== Pseudomonas aeruginosa UDP-2-acetamido-3-amino-2,3-dideoxy-D-glucuronate N-acetyltransferase (wbpD) ==

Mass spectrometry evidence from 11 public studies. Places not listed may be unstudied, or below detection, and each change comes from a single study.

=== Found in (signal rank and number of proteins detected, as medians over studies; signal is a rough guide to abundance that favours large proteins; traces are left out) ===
* cultured cells [no. 990 of 2600 (7 studies, 330 to 2000)]
* cultured cells (Pseudomonas aeruginosa with Pseudomonas phage phiKZ) [no. 1300 of 3000 (2 studies, 400 to 2100)]
* intracellular in epithelial cells (Pseudomonas aeruginosa with Homo sapiens) [no. 1800 of 4200 (1 study)]

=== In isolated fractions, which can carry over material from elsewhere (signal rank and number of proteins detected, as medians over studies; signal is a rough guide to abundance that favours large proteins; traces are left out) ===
* cultured cells, extracellular vesicles [no. 250 of 1800 (1 study)]
* cultured cells, soluble fraction [no. 430 of 2200 (1 study)]
* cultured cells, membranes [no. 670 of 3600 (1 study)]